# POLR3A DNA-directed RNA polymerase III subunit RPC1 in Gallus gallus [Q5ZL98]

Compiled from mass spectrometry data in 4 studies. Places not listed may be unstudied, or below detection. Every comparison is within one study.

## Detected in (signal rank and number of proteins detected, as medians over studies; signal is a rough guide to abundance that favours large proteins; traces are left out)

• DT40 cells	#1600 of 5100 (2 studies, 1500 to 1600)
• midbrain	#2700 of 5800 (1 study)

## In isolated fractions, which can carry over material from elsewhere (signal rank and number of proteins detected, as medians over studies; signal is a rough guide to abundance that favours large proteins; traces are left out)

• DT40 cells, chromatin	#1300 of 5700 (1 study)

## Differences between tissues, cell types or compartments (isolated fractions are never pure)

• Gallus gallus embryo cells | migrasomes (collagen) vs cell body | 1.5× lower (n=3)